## CDC50, Cell cycle control protein 50A, Drosophila melanogaster [Q9VXG0]

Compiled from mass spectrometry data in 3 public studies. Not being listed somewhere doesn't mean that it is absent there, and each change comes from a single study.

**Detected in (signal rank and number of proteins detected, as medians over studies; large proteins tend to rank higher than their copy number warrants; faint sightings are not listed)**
* prepupa: rank 3900 of 6900 (1 study)

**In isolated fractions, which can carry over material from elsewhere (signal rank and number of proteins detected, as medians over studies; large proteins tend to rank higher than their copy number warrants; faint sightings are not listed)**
* S2 cells, lipid droplets: rank 700 of 4100 (1 study)

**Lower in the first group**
* P. entomophila infection (16 h) vs uninfected — dissected guts of adult male Drosophila melanogaster — 1.6x (n=5)
* P. entomophila infection (16 h) vs uninfected — dissected guts of adult female Drosophila melanogaster — 2.2x (n=5)